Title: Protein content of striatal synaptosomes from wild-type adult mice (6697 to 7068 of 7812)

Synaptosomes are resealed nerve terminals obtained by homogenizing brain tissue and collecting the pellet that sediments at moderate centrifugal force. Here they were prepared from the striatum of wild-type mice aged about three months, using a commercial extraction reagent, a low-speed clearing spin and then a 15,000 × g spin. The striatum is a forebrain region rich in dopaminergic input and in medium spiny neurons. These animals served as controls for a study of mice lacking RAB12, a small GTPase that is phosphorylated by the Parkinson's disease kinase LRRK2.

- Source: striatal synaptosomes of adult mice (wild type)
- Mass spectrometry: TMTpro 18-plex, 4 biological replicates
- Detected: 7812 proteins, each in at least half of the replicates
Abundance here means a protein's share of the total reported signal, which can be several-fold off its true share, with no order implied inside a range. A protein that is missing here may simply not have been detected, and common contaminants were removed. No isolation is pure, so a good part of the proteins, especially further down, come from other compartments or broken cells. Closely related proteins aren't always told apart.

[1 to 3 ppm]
RIKEN cDNA 4930430F08 gene (4930430F08Rik); Adenosine deaminase (Ada): known location: cell membrane and cell junction; Disintegrin and metalloproteinase domain-containing protein 17 (Adam17): known location: cell membrane and secreted; Manganese-dependent ADP-ribose/CDP-alcohol diphosphatase (Adprm); AF4/FMR2 family member 1 (Aff1): known location: nucleus; Ahnak; Allograft inflammatory factor 1-like (Aif1l): known location: cytoplasm and cytoskeleton; Akap6; A-kinase anchor protein 8-like (Akap8l): known location: nucleus and pml body; Dolichyl pyrophosphate Glc1Man9GlcNAc2 alpha-1,3-glucosyltransferase (Alg8): known location: endoplasmic reticulum; ALK tyrosine kinase receptor (Alk): known location: cell membrane; Protein AMN1 homolog (Amn1); Ankyrin repeat and protein kinase domain-containing protein 1 (Ankk1); Anoctamin-2 (Ano2): known location: cell membrane; AP-4 complex subunit beta-1 (Ap4b1): known location: Golgi; AP-5 complex subunit beta-1 (Ap5b1); Beta-2-glycoprotein 1 (Apoh): known location: secreted; Amyloid protein-binding protein 2 (Appbp2): known location: nucleus and cytoplasm; Rho GTPase-activating protein 31 (Arhgap31): known location: cell projection and lamellipodium; AT-rich interactive domain-containing protein 1A (Arid1a): known location: nucleus; ADP-ribosylation factor-like protein 5A (Arl5a); ADP-ribosylation factor-like protein 5B (Arl5b); Ankyrin repeat and SOCS box protein 3 (Asb3): known location: cytoplasm; Set1/Ash2 histone methyltransferase complex subunit ASH2 (Ash2l): known location: nucleus; Aspartate beta-hydroxylase domain-containing protein 1 (Asphd1): known location: membrane; Autophagy-related protein 13 (Atg13): known location: cytoplasm and cytosol; Cysteine protease ATG4B (Atg4b): known location: cytoplasm and cytosol; Copper-transporting ATPase 2 (Atp7b): known location: Golgi and late endosome; ATP synthase subunit C lysine N-methyltransferase (Atpsckmt): known location: mitochondrion; Transcriptional regulator ATRX (Atrx): known location: nucleus and chromosome.
Cell death regulator Aven (Aven): known location: endomembrane system; Galactosylgalactosylxylosylprotein 3-beta-glucuronosyltransferase 1 (B3gat1): known location: Golgi and secreted; Uncharacterized protein (B630019K06Rik); Apoptosis regulator BAX (Bax): known location: mitochondrion and cytoplasm; Basal cell adhesion molecule (Bcam): known location: cell membrane; Breast cancer anti-estrogen resistance protein 3 homolog (Bcar3): known location: cytoplasm and cell junction; BET1-like protein (Bet1l): known location: Golgi; BLOC-1-related complex subunit 6 (Borcs6): known location: lysosome; Bromodomain-containing protein 4 (Brd4): known location: nucleus and chromosome; Bromodomain testis-specific protein (Brdt): known location: nucleus; Seipin (Bscl2): known location: endoplasmic reticulum and lipid droplet; B-TFIID TATA-box-binding protein-associated factor 1 (Btaf1); BTB (POZ) domain-containing 2 (Btbd2); Calcium-binding protein 1 (Cabp1); Voltage-dependent T-type calcium channel subunit alpha-1H (Cacna1h): known location: cell membrane; Calcium/calmodulin-dependent protein kinase II inhibitor 1 (Camk2n1): known location: synapse and cell projection; Soluble calcium-activated nucleotidase 1 (Cant1): known location: endoplasmic reticulum and Golgi; Macrophage-capping protein (Capg): known location: nucleus and cytoplasm; Caveolae-associated protein 1 (Cavin1): known location: membrane and caveola; Chromobox protein homolog 1 (Cbx1): known location: nucleus; Coiled-coil domain-containing 28A (Ccdc28a); Cyclin-dependent kinase 19 (Cdk19): known location: cytoplasm and perinuclear region; CDKN2A-interacting protein (Cdkn2aip): known location: nucleus and nucleoplasm; Centrosomal protein of 120 kDa (Cep120): known location: cytoplasm and cytoskeleton; Carboxylesterase 1C (Ces1c): known location: endoplasmic reticulum; Cell growth regulator with EF hand domain protein 1 (Cgref1); Chondroadherin-like protein (Chadl): known location: secreted and extracellular space; Neuronal acetylcholine receptor subunit alpha-2 (Chrna2): known location: synaptic cell membrane and cell membrane; Chondroitin sulfate synthase 3 (Chsy3): known location: Golgi; Connector enhancer of kinase suppressor of ras 3 (Cnksr3): known location: cytoplasm and apical cell membrane.
Conserved oligomeric Golgi complex subunit 2 (Cog2): known location: Golgi; Conserved oligomeric Golgi complex subunit 3 (Cog3): known location: Golgi; Conserved oligomeric Golgi complex subunit 8 (Cog8): known location: Golgi; Collagen alpha-1(XVIII) chain (Col18a1): known location: secreted and extracellular space; Cytochrome c oxidase assembly protein COX11, mitochondrial (Cox11): known location: mitochondrion; Protein disulfide isomerase Creld2 (Creld2): known location: endoplasmic reticulum; Beta/gamma crystallin domain-containing protein 3 (Crybg3); RNA polymerase-associated protein CTR9 homolog (Ctr9): known location: nucleus; Spliceosome-associated protein CWC15 homolog (Cwc15): known location: nucleus; Pre-mRNA-splicing factor CWC22 homolog (Cwc22): known location: nucleus; Cytochrome b5 reductase 4 (Cyb5r4): known location: endoplasmic reticulum; DDB1- and CUL4-associated factor 13 (Dcaf13): known location: nucleus and nucleolus; DDB1- and CUL4-associated factor 6 (Dcaf6): known location: nucleus; Dehydrogenase/reductase SDR family member 11 (Dhrs11): known location: secreted; Putative pre-mRNA-splicing factor ATP-dependent RNA helicase DHX32 (Dhx32): known location: nucleus and mitochondrion; Protein delta homolog 1 (Dlk1): known location: membrane and cytoplasm; Distal membrane-arm assembly complex protein 2 (Dmac2): known location: mitochondrion; Dynein axonemal heavy chain 1 (Dnah1): known location: cytoplasm and cytoskeleton; DnaJ homolog subfamily C member 1 (Dnajc1): known location: endoplasmic reticulum and nucleus; Dynein axonemal light chain 4 (Dnal4): known location: cytoplasm and cytoskeleton; Dr1-associated corepressor (Drap1): known location: nucleus; EF-hand calcium-binding domain-containing protein 14 (Efcab14); eIF-2-alpha kinase GCN2 (Eif2ak4): known location: cytoplasm; Protein 4.2 (Epb42): known location: cell membrane and cytoplasm; Epithelial splicing regulatory protein 1 (Esrp1): known location: nucleus; Exosome complex component 10 (Exosc10): known location: cytoplasm and nucleus; Exosome complex component RRP4 (Exosc2): known location: cytoplasm and nucleus; Exosome complex component RRP41 (Exosc4): known location: cytoplasm and nucleus; Exosome complex exonuclease RRP42 (Exosc7): known location: nucleus and nucleolus; Protein Noxp20 (Fam114a1): known location: cytoplasm.
Uncharacterized protein FAM241A (Fam241a): known location: membrane; Protein FAM76A (Fam76a); FAST kinase domain-containing protein 5, mitochondrial (Fastkd5): known location: mitochondrion; F-box and leucine-rich repeat protein 18 (Fbxl18); F-box/WD repeat-containing protein 5 (Fbxw5): known location: cytoplasm; FYVE, RhoGEF and PH domain-containing protein 2 (Fgd2): known location: cytoplasm and nucleus; Filamin A-interacting protein 1-like (Filip1l): known location: cytoplasm and membrane; Acyl-coenzyme A diphosphatase FITM2 (Fitm2): known location: endoplasmic reticulum; Peptidyl-prolyl cis-trans isomerase FKBP1B (Fkbp1b): known location: cytoplasm and sarcoplasmic reticulum; Flavin-containing monooxygenase 5 (Fmo5): known location: microsome membrane and endoplasmic reticulum; Forkhead box protein K2 (Foxk2): known location: nucleus and cytoplasm; Protein FRA10AC1 homolog (Fra10ac1): known location: nucleus; Gamma-aminobutyric acid receptor subunit gamma-3 (Gabrg3): known location: postsynaptic cell membrane and cell membrane; Polypeptide N-acetylgalactosaminyltransferase 18 (Galnt18): known location: Golgi; N-acetylgalactosaminyltransferase 7 (Galnt7): known location: Golgi; H/ACA ribonucleoprotein complex subunit 1 (Gar1): known location: nucleus and nucleolus; Guanylate-binding protein 10 (Gbp10); Gin1; G kinase-anchoring protein 1 (Gkap1): known location: Golgi; Glycosyltransferase 1 domain-containing protein 1 (Glt1d1): known location: secreted; N-acetylglucosamine-1-phosphotransferase subunits alpha/beta (Gnptab): known location: Golgi; Glypican-3 (Gpc3): known location: cell membrane; G-patch domain and KOW motifs-containing protein (Gpkow): known location: nucleus; Protein GPR108 (Gpr108): known location: Golgi; G-protein coupled receptor 165 (Gpr165); Growth factor receptor-bound protein 14 (Grb14): known location: cytoplasm and endosome membrane; Glutamate-rich WD repeat-containing protein 1 (Grwd1): known location: nucleus and nucleolus; Glutathione S-transferase theta-3 (Gstt3): known location: cytoplasm; Transcription initiation factor IIA subunit 2 (Gtf2a2): known location: nucleus; Histone deacetylase 3 (Hdac3): known location: nucleus and chromosome.
Heme-binding protein 2 (Hebp2): known location: cytoplasm and mitochondrion; Methyltransferase HEMK2 (Hemk2): known location: nucleus; Protein HEXIM1 (Hexim1): known location: nucleus and cytoplasm; Hypoxia-inducible factor 1-alpha inhibitor (Hif1an): known location: nucleus and cytoplasm; Transcription factor HIVEP2 (Hivep2): known location: nucleus; High mobility group nucleosome-binding domain-containing protein 3 (Hmgn3): known location: nucleus; High mobility group nucleosome-binding domain-containing protein 5 (Hmgn5): known location: nucleus; Protein Hook homolog 2 (Hook2): known location: cytoplasm and cytoskeleton; Interferon-induced protein with tetratricopeptide repeats 3 (Ifit3): known location: cytoplasm and mitochondrion; Intraflagellar transport protein 52 homolog (Ift52): known location: cell projection and cilium; Intraflagellar transport protein 56 (Ift56): known location: cell projection and cilium; Intraflagellar transport protein 70A1 (Ift70a1): known location: cell projection and cilium; Insulin-like growth factor-binding protein 5 (Igfbp5): known location: secreted and cytoplasm; Igh protein (Igh); Immunoglobulin superfamily member 3 (Igsf3): known location: membrane; Interleukin-18 (Il18): known location: cytoplasm and secreted; Interleukin-34 (Il34): known location: secreted; Interferon regulatory factor 2-binding protein 2 (Irf2bp2): known location: cytoplasm and nucleus; Probable E3 ubiquitin-protein ligase IRF2BPL (Irf2bpl): known location: nucleus; Integrin alpha-5 (Itga5): known location: cell membrane and cell junction; Inter-alpha-trypsin inhibitor heavy chain H1 (Itih1): known location: secreted; BTB/POZ domain-containing protein KCTD15 (Kctd15): known location: nucleus; BTB/POZ domain-containing protein KCTD21 (Kctd21); Kinesin-like protein KIFC2 (Kifc2): known location: cytoplasm and cytoskeleton; Kelch-like protein 11 (Klhl11); Kelch-like protein 26 (Klhl26); Histone-lysine N-methyltransferase 2C (Kmt2c): known location: nucleus; KICSTOR complex protein kaptin (Kptn): known location: lysosome and cell projection; Laminin subunit alpha-2 (Lama2): known location: secreted and extracellular space; Laminin subunit beta-2 (Lamb2): known location: secreted and extracellular space.
Low-density lipoprotein receptor (Ldlr): known location: cell membrane and membrane; Inner nuclear membrane protein Man1 (Lemd3): known location: nucleus; DNA ligase 3 (Lig3): known location: nucleus; Leishmanolysin-like peptidase (Lmln): known location: cytoplasm and lipid droplet; Low-density lipoprotein receptor-related protein 11 (Lrp11): known location: membrane; Low-density lipoprotein receptor-related protein 4 (Lrp4): known location: cell membrane; Low-density lipoprotein receptor-related protein 8 (Lrp8): known location: cell membrane and secreted; Leucine-rich repeat-containing 10B (Lrrc10b); Leucine-rich repeat protein 2, neuronal (Lrrn2); Ly6/PLAUR domain-containing protein 1 (Lypd1): known location: cell membrane; Mitotic spindle assembly checkpoint protein MAD1 (Mad1l1): known location: nucleus and chromosome; Melanoma-associated antigen E1 (Magee1): known location: cytoplasm and perinuclear region; Glycoprotein endo-alpha-1,2-mannosidase (Manea): known location: Golgi; Mitogen-activated protein kinase kinase kinase 21 (Map3k21); Mitogen-activated protein kinase kinase kinase 9 (Map3k9); Mutated in colorectal cancers (Mcc); Methionine aminopeptidase 1D, mitochondrial (Metap1d): known location: mitochondrion; Calcium uptake protein 2, mitochondrial (Micu2): known location: mitochondrion; Ubiquitin carboxyl-terminal hydrolase MINDY-3 (Mindy3): known location: nucleus; Target of rapamycin complex subunit LST8 (Mlst8): known location: lysosome and cytoplasm; Vacuolar fusion protein MON1 homolog A (Mon1a); Metallophosphoesterase MPPED2 (Mpped2); Macrophage mannose receptor 1 (Mrc1): known location: endosome membrane and cell membrane; Large ribosomal subunit protein uL14m (Mrpl14): known location: mitochondrion; Large ribosomal subunit protein mL43 (Mrpl43): known location: mitochondrion; Large ribosomal subunit protein mL54 (Mrpl54): known location: mitochondrion; Metastasis-associated protein MTA2 (Mta2): known location: nucleus; 5-formyltetrahydrofolate cyclo-ligase (Mthfs): known location: cytoplasm; 5-taurinomethyluridine-[tRNA] synthase subunit MTO1, mitochondrial (Mto1): known location: mitochondrion; Myosin light chain kinase, smooth muscle (Mylk): known location: cytoplasm and cell projection.
NGFI-A-binding protein 2 (Nab2): known location: nucleus; Sodium leak channel NALCN (Nalcn): known location: cell membrane; Nck-associated protein 5-like (Nckap5l): known location: cytoplasm and cytoskeleton; Nuclear receptor corepressor 2 (Ncor2): known location: nucleus; Nucleoporin NDC1 (Ndc1): known location: nucleus and nuclear pore complex; Serine/threonine-protein kinase Nek6 (Nek6): known location: cytoplasm and nucleus; Sialidase-1 (Neu1): known location: lysosome and cell membrane; Nuclear factor of activated T-cells 5 (Nfat5): known location: nucleus and cytoplasm; Nuclear factor 1 C-type (Nfic): known location: nucleus; Nuclear factor NF-kappa-B p105 subunit (Nfkb1): known location: cytoplasm and nucleus; Nicolin-1 (Nicn1): known location: nucleus; Nidogen-1 (Nid1): known location: secreted and extracellular space; Magnesium transporter NIPA4 (Nipal4): known location: cell membrane; Nucleolar protein 56 (Nop56): known location: nucleus and nucleolus; Nucleolar protein 58 (Nop58): known location: nucleus and nucleolus; Neurogenic locus notch homolog protein 1 (Notch1): known location: cell membrane and late endosome membrane; GATOR1 complex protein NPRL2 (Nprl2): known location: lysosome; 5-cytosine rRNA methyltransferase NSUN4 (Nsun4): known location: mitochondrion; Neurotensin receptor type 2 (Ntsr2): known location: cell membrane; Cytosolic Fe-S cluster assembly factor NUBP2 (Nubp2): known location: nucleus and cytoplasm; Nucleotide triphosphate diphosphatase NUDT15 (Nudt15); U8 snoRNA-decapping enzyme (Nudt16): known location: nucleus and nucleolus; Kinetochore protein Nuf2 (Nuf2): known location: nucleus and chromosome; Nuclear pore complex protein Nup107 (Nup107): known location: nucleus and nuclear pore complex; Nuclear pore complex protein Nup160 (Nup160): known location: nucleus and nuclear pore complex; Nucleoporin Nup37 (Nup37): known location: chromosome and centromere; Nucleoporin p58/p45 (Nup58): known location: nucleus and nuclear pore complex; Nuclear pore complex protein Nup85 (Nup85): known location: nucleus and nuclear pore complex; NACHT domain- and WD repeat-containing protein 1 (Nwd1): known location: cytoplasm and cytosol; NTF2-related export protein 1 (Nxt1): known location: nucleus and cytoplasm.
Kappa-type opioid receptor (Oprk1): known location: cell membrane; Alpha-1-acid glycoprotein 1 (Orm1): known location: secreted; ORM1-like protein 2 (Ormdl2): known location: endoplasmic reticulum; P2Y purinoceptor 13 (P2ry13): known location: cell membrane; Proton-activated chloride channel (Pacc1): known location: cell membrane; p21-activated protein kinase-interacting protein 1 (Pak1ip1): known location: nucleus and nucleolus; Serine/threonine-protein kinase PAK 6 (Pak6): known location: cytoplasm and nucleus; Poly(A) polymerase alpha (Papola): known location: nucleus; Membrane progestin receptor beta (Paqr8): known location: cell membrane; Poly(A)-specific ribonuclease PARN (Parn): known location: nucleus and cytoplasm; Protein PAT1 homolog 1 (Patl1): known location: cytoplasm and p-body; mRNA (2'-O-methyladenosine-N(6)-)-methyltransferase (Pcif1): known location: nucleus; Protein-L-isoaspartate O-methyltransferase domain-containing protein 1 (Pcmtd1): known location: cytoplasm and membrane; High affinity 3',5'-cyclic-AMP phosphodiesterase 7A (Pde7a): known location: cytoplasm and cytosol; Platelet-derived growth factor receptor alpha (Pdgfra): known location: cell membrane and cell projection; PDZ and LIM domain protein 7 (Pdlim7): known location: cytoplasm and cytoskeleton; Sister chromatid cohesion protein PDS5 homolog A (Pds5a): known location: nucleus; PDZ domain-containing protein 4 (Pdzd4): known location: cytoplasm and cell cortex; Platelet endothelial cell adhesion molecule (Pecam1): known location: cell membrane and membrane raft; Proline-, glutamic acid- and leucine-rich protein 1 (Pelp1): known location: nucleus and nucleolus; GPI-N-acetylgalactosamine transferase PGAP4 (Pgap4): known location: Golgi; Protein-glucosylgalactosylhydroxylysine glucosidase (Pgghg); Phosphorylated adapter RNA export protein (Phax): known location: nucleus and nucleoplasm; Phosphate-regulating neutral endopeptidase PHEX (Phex): known location: cell membrane; PHD finger protein 20-like protein 1 (Phf20l1): known location: nucleus; PIH1 domain-containing protein 1 (Pih1d1): known location: nucleus; Serine/threonine-protein kinase N3 (Pkn3): known location: nucleus and cytoplasm; Plakophilin-1 (Pkp1): known location: nucleus and cytoplasm; 85/88 kDa calcium-independent phospholipase A2 (Pla2g6): known location: cytoplasm and cell membrane; Pleckstrin homology domain-containing family F member 2 (Plekhf2): known location: early endosome membrane and endoplasmic reticulum.
Plasminogen (Plg): known location: secreted; Multifunctional procollagen lysine hydroxylase and glycosyltransferase LH3 (Plod3): known location: rough endoplasmic reticulum and endoplasmic reticulum; Phospholipid phosphatase 4 (Plpp4): known location: membrane; Pleiotropic regulator 1 (Plrg1): known location: nucleus; Pro-MCH (Pmch): known location: secreted; DNA polymerase delta catalytic subunit (Pold1): known location: nucleus; 3222402P14Rik protein (Ppp2r3a); Serine/threonine-protein phosphatase 4 regulatory subunit 2 (Ppp4r2): known location: cytoplasm and cytoskeleton; Protein arginine N-methyltransferase 7 (Prmt7): known location: cytoplasm and cytosol; Prolyl-tRNA synthetase associated domain-containing protein 1 (Prorsd1); Pre-mRNA-processing factor 6 (Prpf6): known location: nucleus and nucleoplasm; Proteasome activator complex subunit 3 (Psme3): known location: nucleus and cytoplasm; Proteasome assembly chaperone 2 (Psmg2): known location: nucleus; Protein tyrosine phosphatase type IVA 3 (Ptp4a3): known location: cell membrane and early endosome; Protein tyrosine phosphatase domain-containing protein 1 (Ptpdc1); Tyrosine-protein phosphatase non-receptor type 13 (Ptpn13): known location: cytoplasm and cytoskeleton; Receptor-type tyrosine-protein phosphatase mu (Ptprm): known location: cell membrane; Peroxisomal membrane protein 2 (Pxmp2); LRRcap domain-containing protein (Q8BSH5); Protein C1orf43 homolog (Q8R092): known location: membrane and Golgi; Sulfhydryl oxidase 1 (Qsox1): known location: Golgi and secreted; Queuine tRNA-ribosyltransferase catalytic subunit 1 (Qtrt1): known location: cytoplasm and mitochondrion; Ras-related protein Rab-40C (Rab40c): known location: cell membrane and cytoplasm; Ral GTPase-activating protein subunit alpha-2 (Ralgapa2): known location: cytoplasm; Ras-specific guanine nucleotide-releasing factor RalGPS2 (Ralgps2): known location: cytoplasm and cell membrane; Ribonucleoprotein PTB-binding 1 (Raver1): known location: nucleus and cytoplasm; RNA-binding protein 26 (Rbm26); RNA-binding protein 4 (Rbm4): known location: nucleus and nucleolus; Roquin-2 (Rc3h2): known location: cytoplasm and p-body; CapZ-interacting protein (Rcsd1).
Receptor expression-enhancing protein 3 (Reep3): known location: endoplasmic reticulum; Regulator of G-protein signaling 12 (Rgs12): known location: nucleus and cytoplasm; Rho-related BTB domain-containing protein 1 (Rhobtb1); Rho-related BTB domain-containing protein 2 (Rhobtb2); RNA ligase 1 (Rlig1); E3 ubiquitin-protein ligase RNF181 (Rnf181); Putative RNA polymerase II subunit B1 CTD phosphatase Rpap2 (Rpap2): known location: cytoplasm and nucleus; Ribonucleoside-diphosphate reductase subunit M2 B (Rrm2b): known location: cytoplasm and nucleus; Ribosome biogenesis regulatory protein homolog (Rrs1): known location: nucleus and nucleolus; Remodeling and spacing factor 1 (Rsf1); RNA polymerase-associated protein RTF1 homolog (Rtf1): known location: nucleus and nucleoplasm; SANT and BTB domain regulator of class switch recombination (Sanbr); U4/U6.U5 tri-snRNP-associated protein 1 (Sart1): known location: nucleus; Protein strawberry notch homolog 1 (Sbno1): known location: nucleus; Semaphorin-6B (Sema6b): known location: cell membrane; Histone-lysine N-methyltransferase SETDB1 (Setdb1): known location: nucleus and chromosome; Swi5-dependent recombination DNA repair protein 1 homolog (Sfr1): known location: nucleus; Epsilon-sarcoglycan (Sgce): known location: cell membrane and sarcolemma; Small G protein signaling modulator 3 (Sgsm3): known location: cytoplasm; Sonic hedgehog protein (Shh): known location: endoplasmic reticulum and Golgi; SLAIN motif-containing protein 2 (Slain2): known location: cytoplasm and cytoskeleton; Sialin (Slc17a5): known location: basolateral cell membrane and cytoplasmic vesicle; Solute carrier family 41 member 3 (Slc41a3): known location: mitochondrion; Slit homolog 1 protein (Slit1): known location: secreted; SLIT and NTRK-like protein 2 (Slitrk2): known location: membrane and cell membrane; Nonsense-mediated mRNA decay factor SMG5 (Smg5): known location: cytoplasm and nucleus; Telomerase-binding protein EST1A (Smg6): known location: nucleus and nucleolus; Single-strand selective monofunctional uracil DNA glycosylase (Smug1): known location: nucleus; E3 ubiquitin-protein ligase SMURF2 (Smurf2): known location: nucleus and cytoplasm; U5 small nuclear ribonucleoprotein 40 kDa protein (Snrnp40): known location: nucleus.
U2 small nuclear ribonucleoprotein A' (Snrpa1): known location: nucleus; Sorting nexin-11 (Snx11): known location: cell membrane and endosome; Sorting nexin-14 (Snx14): known location: lysosome and late endosome membrane; Sorting nexin-29 (Snx29); Spermatogenesis-associated serine-rich protein 2 (Spats2): known location: cytoplasm; Signal peptide peptidase-like 2A (Sppl2a): known location: late endosome membrane and lysosome; Lactosylceramide alpha-2,3-sialyltransferase (St3gal5): known location: Golgi; Serine/threonine-protein kinase 16 (Stk16): known location: cytoplasm and perinuclear region; Storkhead-box protein 2 (Stox2); Spermatid perinuclear RNA-binding protein (Strbp): known location: cytoplasm and cytoskeleton; Syntaxin-binding protein 4 (Stxbp4): known location: cytoplasm; Inactive C-alpha-formylglycine-generating enzyme 2 (Sumf2): known location: endoplasmic reticulum; SUN domain-containing protein 2 (Sun2): known location: nucleus and endosome membrane; Sushi domain-containing protein 4 (Susd4): known location: membrane; Symplekin (Sympk): known location: cytoplasm and cytoskeleton; Synapse differentiation-inducing gene protein 1 (Syndig1): known location: cell membrane and early endosome membrane; Synaptotagmin-4 (Syt4): known location: cytoplasmic vesicle and secretory vesicle; TRAF family member-associated NF-kappa-B activator (Tank): known location: cytoplasm; TBC1 domain family member 25 (Tbc1d25): known location: cytoplasm and cytoplasmic vesicle; TANK-binding kinase 1-binding protein 1 (Tbkbp1); Tektin-3 (Tekt3): known location: cytoplasm and cytoskeleton; Dual specificity testis-specific protein kinase 1 (Tesk1): known location: cytoplasm and perinuclear region; TLC domain-containing protein 4 (Tlcd4): known location: membrane; Transducin-like enhancer protein 4 (Tle4): known location: nucleus; Transmembrane 9 superfamily member 1 (Tm9sf1): known location: lysosome and cytoplasmic vesicle; Transmembrane and coiled-coil domain-containing protein 3 (Tmco3): known location: membrane; Transmembrane protein 161B (Tmem161b): known location: cell membrane; Transmembrane protein 184B (Tmem184b); Transmembrane protein 185A (Tmem185a): known location: cell projection and dendrite; Transmembrane protein 240 (Tmem240): known location: synapse and cell membrane.
Protein O-mannosyl-transferase TMEM260 (Tmem260): known location: endoplasmic reticulum; Trimeric intracellular cation channel type B (Tmem38b): known location: endoplasmic reticulum; Thymosin beta (Tmsb15b2); Tmx3; Activated CDC42 kinase 1 (Tnk2): known location: cell membrane and nucleus; Tenascin-X (Tnx); Tonsoku-like protein (Tonsl): known location: nucleus and chromosome; DNA topoisomerase 2-alpha (Top2a): known location: cytoplasm and nucleus; Translocating chain-associated membrane protein 1 (Tram1): known location: endoplasmic reticulum; E3 ubiquitin/ISG15 ligase TRIM25 (Trim25): known location: cytoplasm and stress granule; tRNA (guanine(10)-N(2))-methyltransferase TRMT11 (Trmt11): known location: cytoplasm; tRNA (guanine(27)-N(2))-dimethyltransferase (Trmt1l): known location: nucleus and nucleolus; tRNA (guanine(37)-N(1))-methyltransferase (Trmt5): known location: mitochondrion and nucleus; Mitochondrial tRNA-specific 2-thiouridylase 1 (Trmu): known location: mitochondrion; Tetratricopeptide repeat protein 4 (Ttc4): known location: nucleus and nucleoplasm; Tetratricopeptide repeat protein 5 (Ttc5): known location: nucleus and cytoplasm; Terminal uridylyltransferase 4 (Tut4): known location: nucleus and cytoplasm; Thioredoxin domain-containing protein 16 (Txndc16): known location: secreted and endoplasmic reticulum; Thioredoxin reductase 3 (Txnrd3): known location: cytoplasm and nucleus; Ubiquitin-conjugating enzyme E2 R2 (Ube2r2); Putative E3 ubiquitin-protein ligase UBR7 (Ubr7); Mus musculus RIKEN cDNA D430020J02 gene (D430020J02Rik), long non-coding RNA. (from RefSeq NR_028421) (uc007phs.2); Protein unc-119 homolog A (Unc119): known location: cytoplasm and cytoskeleton; Protein unc-119 homolog B (Unc119b): known location: cell projection and cilium; Ubiquitin carboxyl-terminal hydrolase 34 (Usp34); Ubiquitin carboxyl-terminal hydrolase 39 (Usp39): known location: nucleus; Proto-oncogene vav (Vav1); von Willebrand factor A domain-containing protein 5B1 (Vwa5b1): known location: secreted; WW domain-containing adapter protein with coiled-coil (Wac): known location: nucleus; WW domain-binding protein 4 (Wbp4): known location: nucleus.
WD repeat-containing protein 18 (Wdr18): known location: nucleus and nucleolus; WD repeat-containing protein 5 (Wdr5): known location: nucleus; XK-related protein 6 (Xkr6): known location: cell membrane; DNA repair protein XRCC4 (Xrcc4): known location: nucleus and chromosome; Y-box-binding protein 3 (Ybx3): known location: cytoplasm and nucleus; Carbohydrate deacetylase (Ydjc); Threonylcarbamoyl-AMP synthase (Yrdc): known location: cytoplasm and mitochondrion; Zinc finger CCHC domain-containing protein 24 (Zcchc24); Palmitoyltransferase ZDHHC18 (Zdhhc18): known location: Golgi; AN1-type zinc finger protein 5 (Zfand5): known location: cytoplasm; Zinc finger protein 512 (Zfp512); DBIRD complex subunit ZNF326 (Znf326): known location: nucleus.